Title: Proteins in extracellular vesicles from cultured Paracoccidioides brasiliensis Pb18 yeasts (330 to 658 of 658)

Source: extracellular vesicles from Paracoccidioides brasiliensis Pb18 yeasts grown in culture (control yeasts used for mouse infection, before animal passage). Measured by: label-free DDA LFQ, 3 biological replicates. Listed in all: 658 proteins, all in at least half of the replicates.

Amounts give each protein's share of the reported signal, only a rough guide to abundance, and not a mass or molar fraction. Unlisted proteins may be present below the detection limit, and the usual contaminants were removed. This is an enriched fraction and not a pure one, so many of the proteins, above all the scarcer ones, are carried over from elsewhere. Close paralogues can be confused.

Gene,Protein id,Protein name,Amount (ppm),Detected in
PADG_07508,C1GJS2,Phosphatidylinositol transfer protein SFH5,450,2/3
PADG_06001,C1GFG5,Histone H1,450,2/3
PADG_00822,C1FYE6,Glutaminase,450,3/3
PADG_03431,C1G561,tRNA-binding domain-containing protein,450,3/3
PADG_05683,C1GEJ7,Cell division control protein 48,440,3/3
PADG_08480,C1GMJ4,RING-type domain-containing protein,440,3/3
PADG_05191,C1GD55,5-oxoprolinase (ATP-hydrolysing),440,3/3
PADG_05897,C1GF61,Seryl-tRNA synthetase,440,3/3
PADG_04293,C1GAK7,Adenine phosphoribosyltransferase,440,2/3
PADG_00204,C1G014,Sterol 24-C-methyltransferase,440,3/3
PADG_04973,C1GBH2,Proteasome inhibitor PI31 subunit,440,3/3
PADG_01305,C1G2Y9,Arginosuccinase,430,3/3
PADG_07674,C1GK88,Carbonic anhydrase,430,3/3
PADG_01032,C1FZ06,Xaa-Pro aminopeptidase,420,3/3
PADG_05523,C1GE37,PKS_ER domain-containing protein,420,2/3
PADG_08651,C1GMZ1,Peroxisomal hydratase-dehydrogenase-epimerase,410,3/3
PADG_11728,A0A0A0HXV1,AP complex subunit beta,410,3/3
PADG_05709,C1GEM3,Histone acetyltransferase type B subunit 2,410,3/3
PADG_02875,C1G6S0,Coatomer subunit beta,410,3/3
PADG_02359,C1G2J3,Septin-type G domain-containing protein,410,3/3
PADG_00561,C1G121,Galactokinase,400,3/3
PADG_04863,C1GB62,Leucyl-tRNA synthetase,400,3/3
PADG_08413,C1GM22,Tubulin alpha chain,400,3/3
PADG_03114,C1G7F9,Phospho-2-dehydro-3-deoxyheptonate aldolase,400,3/3
PADG_02640,C1G635,ABC transporter ATP-binding protein ARB1,400,3/3
PADG_01716,C1G450,PKS_ER domain-containing protein,390,3/3
PADG_01954,C1G4T8,Superoxide dismutase,390,2/3
PADG_04962,C1GBG1,Aspartate--tRNA ligase,390,3/3
PADG_01745,C1G479,GDP-mannose pyrophosphorylase,390,3/3
PADG_07856,C1GL70,SRP40_C domain-containing protein,390,3/3
PADG_05388,C1GDQ2,Asparaginyl-tRNA synthetase,390,3/3
PADG_08349,C1GLV8,ATP synthase subunit beta,380,3/3
PADG_03215,C1G7R0,Importin N-terminal domain-containing protein,380,3/3
PADG_01530,C1G3L4,Guanine nucleotide-binding protein subunit beta-like protein,380,2/3
PADG_02259,C1G293,SNF2-family ATP dependent chromatin remodeling factor snf21,380,3/3
PADG_00821,C1FYE5,Glutamyl-tRNA synthetase,380,3/3
PADG_01706,C1G440,Fructose-bisphosphatase,370,3/3
PADG_08402,C1GM11,Uncharacterized protein,370,3/3
MDE1,C1G3Q0,Methylthioribulose-1-phosphate dehydratase,370,3/3
PADG_03441,C1G571,CCT-alpha,370,3/3
PADG_02376,C1G2L0,Importin N-terminal domain-containing protein,370,3/3
INT6,C1G186,Eukaryotic translation initiation factor 3 subunit E,360,3/3
PADG_04900,C1GB99,Trehalose-6-phosphate synthase,360,3/3
PADG_05739,C1GEQ3,BSD domain-containing protein,360,3/3
BNA5,C1G0F9,Kynureninase,360,3/3
PADG_05071,C1GBS0,Aspartate carbamoyltransferase,360,3/3
PADG_04356,C1GAS0,Cystathionine beta-lyase,360,3/3
DAPB,C1FZL3,Probable dipeptidyl-aminopeptidase B,360,3/3
PADG_00471,C1G0T1,glycogenin glucosyltransferase,350,3/3
PADG_00912,C1FYN6,Amino_oxidase domain-containing protein,350,3/3
PADG_03108,C1G7F3,Piwi domain-containing protein,340,3/3
PADG_06425,C1GGI8,Enoyl-CoA hydratase,340,3/3
PADG_06332,C1GG95,Pro-apoptotic serine protease NMA111,340,3/3
PADG_04854,C1GB53,Anthranilate synthase,340,3/3
PADG_07274,C1GJ38,Multifunctional tryptophan biosynthesis protein,340,3/3
PADG_06955,C1GI69,Tryptophan synthase,330,3/3
PADG_04497,C1GBX5,Mannan polymerase II complex ANP1 subunit,330,2/3
PADG_05530,C1GE44,Acid phosphatase,330,3/3
PADG_04312,C1GAM6,UDP-N-acetylglucosamine diphosphorylase,330,3/3
PADG_00849,C1FYH3,Nuclear segregation protein Bfr1,320,3/3
PADG_00208,C1G018,Choline-sulfatase,320,3/3
PADG_07229,C1GIZ3,ABC transporter domain-containing protein,320,3/3
PADG_00519,C1G0X9,AP-1 complex subunit gamma,320,3/3
PADG_00604,C1G164,Phosphoacetylglucosamine mutase,320,3/3
PADG_05517,C1GE31,Rho GDP-dissociation inhibitor,320,2/3
PADG_11701,A0A0A0HUZ4,26S protease subunit RPT4,320,3/3
PADG_03562,C1G8H6,Endoplasmic reticulum chaperone BiP,320,3/3
PADG_04200,C1GAB4,Glucose-6-phosphate 1-dehydrogenase,310,3/3
PADG_03021,C1G766,Class I unconventional myosin,310,3/3
PADG_00111,C1FZS1,Fe2OG dioxygenase domain-containing protein,310,3/3
PADG_08240,C1GLJ9,Importin N-terminal domain-containing protein,310,3/3
PADG_03544,C1G8F8,DUF2433 domain-containing protein,310,3/3
PADG_11421,A0A0A0HUI8,Histone H2A.Z,310,2/3
PADG_00050,C1FZL0,T-complex protein 1 subunit delta,300,3/3
PADG_00016,C1FZH6,dynamin GTPase,300,3/3
PADG_08120,C1GLI4,Glucosamine 6-phosphate N-acetyltransferase,300,3/3
PADG_02246,C1G280,Adenosine kinase,300,3/3
TIF35,C1G0P8,Eukaryotic translation initiation factor 3 subunit G,290,3/3
PADG_05327,C1GDJ1,Biotin carboxylase,290,3/3
PADG_11347,A0A0A0HYS7,RRM domain-containing protein,290,3/3
PADG_11845,A0A0A0HUM5,"Aconitate hydratase, mitochondrial",290,3/3
PADG_04416,C1GAY0,GH16 domain-containing protein,290,2/3
PADG_03147,C1G7J2,Pre-mRNA-processing factor 39,290,3/3
KEX1,C1G2I2,Pheromone-processing carboxypeptidase KEX1,290,3/3
PADG_02123,C1G1V7,Aldo_ket_red domain-containing protein,280,3/3
PADG_00634,C1G194,Vacuolar protease A,280,2/3
PADG_05924,C1GF88,RNA helicase,280,3/3
PADG_02598,C1G5Z3,Probable beta-glucosidase btgE,280,3/3
PADG_11822,A0A0A0HVG2,Importin N-terminal domain-containing protein,280,3/3
PADG_08337,C1GLU6,GTP-binding protein rhoA,280,3/3
PADG_04687,C1GCG5,Glucose 1-dehydrogenase,280,2/3
PADG_03203,C1G7P8,BAR domain-containing protein,270,2/3
PADG_04088,C1GA02,Zinc metalloprotease,270,3/3
PADG_03058,C1G7A3,Succinate-semialdehyde dehydrogenase,270,3/3
PADG_02496,C1G5P1,NAK protein kinase,270,3/3
PADG_01365,C1G349,Thioredoxin domain-containing protein,270,3/3
PADG_04883,C1GB82,Protein transport protein SEC24,270,3/3
PADG_01602,C1G3T6,"Potassium/sodium efflux P-type ATPase, fungal-type",260,3/3
PADG_05848,C1GF12,Diadenosine tetraphosphate synthetase,260,2/3
PADG_02597,C1G5Z2,Acetyl-CoA deacylase,260,3/3
PADG_07652,C1GK66,CAMK/CAMK1/CAMK1-CMK protein kinase,260,2/3
PADG_01505,C1G3I9,Actin-like protein,250,3/3
PADG_02555,C1G5V0,RRM domain-containing protein,250,2/3
PADG_08465,C1GMH9,Fumarylacetoacetase,250,3/3
PADG_02092,C1G1S6,YAG7-like dimerisation domain-containing protein,240,3/3
PADG_06438,C1GGK1,Chitin synthase,240,3/3
PADG_07606,C1GK20,D-xylose reductase,240,3/3
PADG_01928,C1G4R2,S-adenosylmethionine synthase,230,2/3
PADG_06199,C1GGY0,FAD-binding domain-containing protein,230,3/3
PADG_05568,C1GE82,"Dynein heavy chain, cytoplasmic",230,3/3
PADG_03167,C1G7L2,3-isopropylmalate dehydratase,230,3/3
PADG_04880,C1GB79,Mitogen-activated protein kinase,230,3/3
PADG_02244,C1G278,Acyl-CoA dehydrogenase,230,3/3
PADG_00443,C1G0Q3,"6-hydroxymethyl-7,8-dihydropterin pyrophosphokinase",230,2/3
PADG_08092,C1GLF6,Alpha-aminoadipate reductase,220,3/3
PADG_11401,A0A0A0HYY2,Uncharacterized protein,220,3/3
PADG_00663,C1G1C3,Homoserine dehydrogenase,220,2/3
PADG_00207,C1G017,J domain-containing protein,220,3/3
PADG_01797,C1G4D1,Dihydrolipoamide acetyltransferase component of pyruvate dehydrogenase complex,220,3/3
PADG_06740,C1GHK4,Aldedh domain-containing protein,220,3/3
PADG_03118,C1G7G3,Glucose-6-phosphate 1-epimerase,220,2/3
PADG_02664,C1G659,SAP domain-containing protein,220,2/3
PADG_08662,C1GN02,Cystathionine beta-lyase,210,3/3
PADG_04027,C1G9U1,Endoplasmic reticulum-Golgi intermediate compartment protein,210,3/3
PADG_04260,C1GAH4,NIMA-interacting protein TinC,210,3/3
PADG_05139,C1GD03,Uncharacterized protein,210,2/3
PADG_04210,C1GAC4,eIF2B_5 domain-containing protein,210,3/3
PADG_04340,C1GAQ4,DNA-directed RNA polymerase subunit beta,210,3/3
PADG_03637,C1G8Q1,CMGC/CDK/CDC2 protein kinase,210,2/3
PADG_07414,C1GJH8,AT hook domain-containing protein,210,2/3
GET3,C1G182,ATPase GET3,210,3/3
PADG_07614,C1GK28,Importin N-terminal domain-containing protein,210,2/3
PADG_11255,A0A0A0HT99,DNA polymerase,210,2/3
PADG_06297,C1GG60,AIR synthase,210,2/3
PADG_00718,C1G1H8,Histone chaperone,200,3/3
PADG_06051,C1GFL5,PCI domain-containing protein,200,3/3
PADG_06120,C1GFT4,Cytoskeleton assembly control protein Sla2,200,3/3
PADG_02132,C1G1W6,Mannose-6-phosphate isomerase,200,2/3
PADG_01363,C1G347,ACB domain-containing protein,200,2/3
PADG_05837,C1GF01,E3 ubiquitin ligase complex SCF subunit,200,3/3
PADG_01701,C1G435,GPI mannosyltransferase 2,200,3/3
PADG_00945,C1FYR9,Actin-related protein 2/3 complex subunit 5,200,3/3
PADG_01100,C1FZ74,Uracil phosphoribosyltransferase,200,2/3
HCR1,C1G9X1,Eukaryotic translation initiation factor 3 subunit J,200,3/3
PADG_04939,C1GBD8,Succinyl-CoA:3-ketoacid-coenzyme A transferase,200,2/3
PADG_11321,A0A0A0HTF2,tRNA ligase,190,2/3
PADG_08696,C1GN52,GPR/FUN34 family protein,190,2/3
PADG_12447,A0A0A0HT22,AMPK1_CBM domain-containing protein,190,2/3
CLU1,C1FYQ6,Clustered mitochondria protein homolog,190,3/3
PADG_05704,C1GEL8,TIP120 domain-containing protein,190,3/3
PADG_03953,C1G9L7,Proteasome component ECM29,190,3/3
PADG_02865,C1G6R0,RNB domain-containing protein,180,3/3
PADG_11981,A0A0A0HRM2,H(+)-transporting two-sector ATPase,180,3/3
PADG_03214,C1G7Q9,Small nuclear ribonucleoprotein E,180,2/3
PADG_01551,C1G3N5,Thioredoxin reductase,180,2/3
PADG_04048,C1G9W2,Small COPII coat GTPase SAR1,180,3/3
PADG_00566,C1G126,Uncharacterized protein,180,3/3
PADG_00044,C1FZK4,RRM domain-containing protein,180,2/3
PADG_01800,C1G4D4,Vacuolar protein sorting-associated protein 26,180,3/3
PADG_02495,C1G5P0,RNA helicase,180,3/3
PADG_00317,C1G0C7,Succinate--CoA ligase,170,3/3
PADG_07468,C1GJN2,MHD domain-containing protein,170,3/3
PADG_03813,C1G977,Phosphotransferase,170,2/3
PADG_11972,A0A0A0HWR3,Formylglycinamide ribonucleotide amidotransferase,170,3/3
PADG_04796,C1GCS4,DNA damage-binding protein 1,170,3/3
PADG_07435,C1GJJ9,L-xylulose reductase,170,3/3
PADG_00832,C1FYF6,Adenylosuccinate synthetase,160,3/3
PADG_07835,C1GL49,Replication protein A subunit,160,2/3
PADG_07979,C1GKX2,Chitin biosynthesis protein CHS5,160,3/3
PADG_01002,C1FYX6,PHB domain-containing protein,160,3/3
PADG_07913,C1GKQ6,Chitin synthase,160,2/3
PADG_05489,C1GE03,Ras-like protein,160,2/3
PADG_07427,C1GJJ1,Serine/threonine-protein phosphatase,160,3/3
PADG_05058,C1GBQ7,Chorismate mutase,160,2/3
PADG_06768,C1GHN2,Histone-glutamine methyltransferase,160,3/3
PADG_02153,C1G1Y7,Mitogen-activated protein kinase,160,3/3
PADG_08474,C1GMI8,GDP-mannose pyrophosphorylase,160,2/3
PADG_02939,C1G6Y4,Choline/carnitine acyltransferase domain-containing protein,160,3/3
PADG_06834,C1GHU8,2-isopropylmalate synthase,150,2/3
PADG_00298,C1G0A8,FGGY-family pentulose kinase,150,2/3
PADG_11833,A0A0A0HTR8,CN hydrolase domain-containing protein,150,2/3
PADG_08095,C1GLF9,26S proteasome regulatory subunit rpn-8,150,3/3
PADG_03425,C1G555,Importin N-terminal domain-containing protein,150,3/3
PADG_02057,C1G541,T-complex protein 1 subunit theta,150,2/3
PADG_07929,C1GKS2,Ubiquitin carboxyl-terminal hydrolase,150,3/3
PADG_05164,C1GD28,Protein transport protein SEC13,150,2/3
PADG_00666,C1G1C6,CSC1/OSCA1-like 7TM region domain-containing protein,150,2/3
PADG_07714,C1GKC8,NTF2 domain-containing protein,150,3/3
PADG_04751,C1GCM9,Phospholipid-transporting ATPase,150,3/3
PADG_01718,C1G452,Saccharopine dehydrogenase,150,2/3
PADG_03526,C1G8E0,M protein repeat protein,140,3/3
PADG_12228,A0A0A0HTM9,AIR carboxylase,140,2/3
PADG_01064,C1FZ38,Phospholipase,140,3/3
PADG_07911,C1GKQ4,Chitin synthase,140,3/3
PADG_04988,C1GBI7,NEDD8-activating enzyme E1 regulatory subunit,140,3/3
PADG_02751,C1G6E6,acetyl-CoA C-acetyltransferase,140,2/3
PADG_00937,C1FYR1,Vacuolar protein sorting-associated protein 21,140,2/3
PADG_07156,C1GIS0,Histone acetyltransferase type B catalytic subunit,140,3/3
PADG_02428,C1G5H3,CPSF_A domain-containing protein,130,3/3
PADG_07849,C1GL63,AlcB domain-containing protein,130,2/3
PADG_01849,C1G4I3,Obg-like ATPase 1,130,3/3
PADG_03178,C1G7M3,Nucleolar GTP-binding protein 1,130,3/3
PADG_02020,C1G504,t-SNARE coiled-coil homology domain-containing protein,130,2/3
PADG_06648,C1GHB2,Importin N-terminal domain-containing protein,130,2/3
PADG_02300,C1G2D4,PPM-type phosphatase domain-containing protein,130,3/3
PADG_02207,C1G241,Ribosome-interacting GTPase 2,130,3/3
PADG_00446,C1G0Q6,NMO domain-containing protein,130,2/3
PADG_04096,C1GA10,RNA helicase,130,3/3
PADG_05393,C1GDQ7,mRNA decapping hydrolase,130,3/3
PADG_11157,A0A0A0HZD4,SAM_MT_RSMB_NOP domain-containing protein,130,2/3
PADG_07370,C1GJD4,methylcrotonoyl-CoA carboxylase,130,3/3
PADG_03020,C1G765,Alanine--glyoxylate aminotransferase,130,3/3
PADG_05024,C1GBM3,Synaptobrevin homolog YKT6,120,2/3
PADG_01786,C1G4C0,N-terminal acetyltransferase A complex subunit nat1,120,3/3
PADG_04401,C1GAW5,Pre-mRNA-processing-splicing factor 8,120,3/3
PADG_01424,C1G3A8,IU_nuc_hydro domain-containing protein,120,2/3
PADG_02719,C1G6B4,Methionine adenosyltransferase 2 subunit beta,120,3/3
PADG_05094,C1GCV8,T-complex protein 1 subunit zeta,120,3/3
PADG_08288,C1GLP7,t-SNARE coiled-coil homology domain-containing protein,120,3/3
PADG_03839,C1G9A3,Actin-related protein 4,120,2/3
PADG_00430,C1G0P0,Hsp7-like protein,120,3/3
PADG_00210,C1G020,Glycine cleavage system P protein,120,3/3
PADG_03042,C1G787,Glycylpeptide N-tetradecanoyltransferase,120,2/3
PADG_06038,C1GFK2,COP9 signalosome complex subunit 2,120,3/3
PADG_08423,C1GM32,RuvB-like helicase,120,2/3
PADG_07756,C1GKH0,F-actin-capping protein subunit beta,120,3/3
PADG_01646,C1G3Y0,RuvB-like helicase,120,3/3
PADG_07210,C1GIX4,Malate dehydrogenase,120,2/3
PADG_07257,C1GJ21,Trafficking protein particle complex subunit 10,110,3/3
PADG_11375,A0A0A0HWU6,Gamma-tubulin,110,2/3
PADG_06956,C1GI70,Vacuolar proton pump subunit B,110,3/3
PADG_06998,C1GIB2,Protein transport protein SEC31,110,2/3
PADG_06646,C1GHB0,Ubiquitin carboxyl-terminal hydrolase,110,2/3
PADG_05357,C1GDM1,4-methyl-5-beta-hydroxyethylthiazole kinase,110,3/3
PADG_00898,C1FYM2,Vesicular-fusion protein SEC18,110,3/3
PADG_11846,A0A0A0HS55,"1,3-beta-D-glucan-UDP glucosyltransferase",100,3/3
PADG_02686,C1G681,Protein hob3,100,2/3
PADG_02485,C1G5N0,CMGC/CK2 protein kinase,100,3/3
PADG_08176,C1GM90,CRAL-TRIO domain-containing protein,100,2/3
PADG_07448,C1GJL2,Cysteinyl-tRNA synthetase,100,3/3
PADG_02683,C1G678,UV excision repair protein RAD23,100,3/3
PADG_00753,C1G1L3,Hsp70-like protein,100,3/3
PADG_07895,C1GLA9,Eukaryotic translation initiation factor 5B,100,2/3
PADG_00434,C1G0P4,AMP-binding domain-containing protein,100,2/3
PADG_08618,C1GMW7,sphingolipid C(9)-methyltransferase,100,2/3
PADG_06283,C1GG46,Hypercellular protein HypA,99,2/3
PADG_00568,C1G128,General negative regulator of transcription subunit 1,99,2/3
PADG_03430,C1G560,Mannan polymerase II complex ANP1 subunit,98,2/3
PADG_03343,C1G838,Gln-synt_C domain-containing protein,96,2/3
PADG_06583,C1GH47,TRUD domain-containing protein,96,3/3
PADG_01567,C1G3Q1,PX domain-containing protein,96,2/3
PADG_05160,C1GD24,Dipeptidyl peptidase 3,96,2/3
PADG_08066,C1GLD0,Purine nucleoside phosphorylase,95,2/3
PADG_02076,C1G1R0,EDC4-like protein pdc1 beta-propeller domain-containing protein,95,2/3
PADG_01304,C1G2Y8,Aminotran_1_2 domain-containing protein,93,2/3
PADG_01210,C1G2P4,Protein RER1,91,3/3
PADG_03047,C1G792,Threonine dehydratase,90,3/3
PADG_02752,C1G6E7,116 kDa U5 small nuclear ribonucleoprotein component,90,2/3
PADG_05744,C1GEQ8,Mannosyltransferase,89,3/3
PADG_01164,C1FZD8,Trehalose-phosphatase,88,2/3
PADG_05095,C1GCV9,Nucleolar protein 58,88,3/3
PADG_00409,C1G0L9,DUF895 domain membrane protein,86,2/3
PADG_07215,C1GIX9,SEC7 domain-containing protein,84,2/3
PADG_05854,C1GF18,Tetratricopeptide repeat protein 1,79,3/3
PADG_04068,C1G9Y2,Cytoskeleton organization protein,79,2/3
PADG_12196,A0A0A0HTY8,Nucleolar protein 58,78,2/3
PADG_02777,C1G6H2,Threonine synthase,75,2/3
PADG_05686,C1GEK0,WD_REPEATS_REGION domain-containing protein,75,2/3
PADG_01659,C1G3Z3,Uncharacterized protein,75,3/3
PADG_05310,C1GDH4,Leukotriene A(4) hydrolase,72,3/3
PADG_05341,C1GDK5,Fimbrin,72,2/3
PADG_03841,C1G9A5,Protein disulfide-isomerase,71,2/3
PADG_00802,C1FYC6,CFEM domain-containing protein,71,2/3
PADG_06182,C1GGW3,WD_REPEATS_REGION domain-containing protein,70,3/3
PADG_08243,C1GLK2,Uncharacterized protein,69,2/3
PADG_12412,A0A0A0HVN6,HOOK_N domain-containing protein,69,3/3
PADG_03700,C1G8W4,E3 ubiquitin-protein ligase,69,3/3
MCM7,C1GMR4,DNA replication licensing factor MCM7,69,2/3
PADG_05775,C1GET9,DNA helicase,68,2/3
PADG_11590,A0A0A0HT60,DFP domain-containing protein,66,2/3
PADG_07037,C1GIF1,Glyco_hydro_63 domain-containing protein,66,2/3
PADG_05691,C1GEK5,Sorting nexin MVP1,66,2/3
PADG_03169,C1G7L4,"Alpha-1,3-glucan synthase",66,3/3
PADG_06248,C1GG11,Vacuolar protein sorting-associated protein 45,65,2/3
PADG_11424,A0A0A0HY23,Cleavage and polyadenylation specificity factor subunit 5,65,2/3
PADG_02322,C1G2F6,Gryzun putative trafficking through Golgi domain-containing protein,63,2/3
PADG_05979,C1GFE3,Transcription elongation factor Spt6,62,2/3
PADG_08262,C1GLM1,Asparagine synthase (glutamine-hydrolyzing),61,2/3
PADG_05587,C1GEA1,RRM domain-containing protein,61,2/3
PADG_00244,C1G054,PKS_ER domain-containing protein,61,2/3
PADG_02023,C1G507,Acyl_transf_3 domain-containing protein,60,2/3
PADG_05875,C1GF39,H/ACA ribonucleoprotein complex subunit CBF5,57,2/3
PADG_08648,C1GN15,D-3-phosphoglycerate dehydrogenase,57,2/3
PADG_07528,C1GJU2,Methylenetetrahydrofolate reductase,55,2/3
PADG_01086,C1FZ60,Chaperone DnaJ,54,2/3
PADG_03481,C1G5B1,DNA replication licensing factor MCM2,50,2/3
PADG_04925,C1GBC4,"alpha-1,2-Mannosidase",49,2/3
PADG_05711,C1GEM5,5-3 exoribonuclease 1,49,3/3
PADG_04869,C1GB68,HIT domain-containing protein,49,2/3
PADG_11081,A0A0A0HX33,Actin-related protein 8,48,2/3
PADG_02991,C1G736,Acyl-coenzyme A oxidase,48,2/3
PADG_12261,A0A0A0HR72,Ubiquitinyl hydrolase 1,48,3/3
PADG_03642,C1G8Q6,Tryptophanyl-tRNA synthetase,48,2/3
PADG_05621,C1GED5,Guanine nucleotide-binding protein subunit beta,47,2/3
PADG_01010,C1FYY4,AMPK1_CBM domain-containing protein,46,2/3
PADG_00674,C1G1D4,Uncharacterized protein,45,2/3
PADG_00860,C1FYI4,DNA-directed RNA polymerase subunit,44,3/3
PADG_12469,A0A0A0HT06,PCI domain-containing protein,42,2/3
PADG_08604,C1GN18,ATP phosphoribosyltransferase,42,2/3
PADG_12031,A0A0A0HWW4,"Mitochondrial zinc maintenance protein 1, mitochondrial",42,2/3
PADG_08606,C1GN20,DNA mismatch repair protein MSH3,42,2/3
PADG_02183,C1G217,Nudix hydrolase domain-containing protein,42,2/3
PADG_07678,C1GK92,U2 snRNP auxiliary factor large subunit,39,2/3
PADG_01322,C1G306,CDC73_C domain-containing protein,34,2/3
PADG_05588,C1GEA2,TFCD_C domain-containing protein,34,2/3
PADG_03059,C1G7A4,Alpha-galactosidase,34,3/3
PADG_06606,C1GH70,Ribonuclease Z,34,2/3
PADG_04989,C1GBI8,D-ribose-5-phosphate ketol-isomerase,34,2/3
PADG_02430,C1G5H5,Bromo domain-containing protein,32,2/3
PADG_06899,C1GI13,L51_S25_CI-B8 domain-containing protein,30,2/3
PADG_01555,C1G3N9,Sorting nexin-4,27,2/3
PADG_01951,C1G4T5,guanosine-diphosphatase,26,2/3
PADG_01003,C1FYX7,SWIB domain-containing protein,26,2/3
PADG_03283,C1G7X8,RNA helicase,26,2/3
PADG_01071,C1FZ45,GST N-terminal domain-containing protein,25,2/3
PADG_07101,C1GIL5,Serine/threonine-protein kinase RIO1,23,2/3
PADG_01499,C1G3I3,Adenosinetriphosphatase,17,2/3
PADG_01565,C1G3P9,Calnexin,15,2/3
PADG_08700,C1GN64,HECT domain-containing protein,15,2/3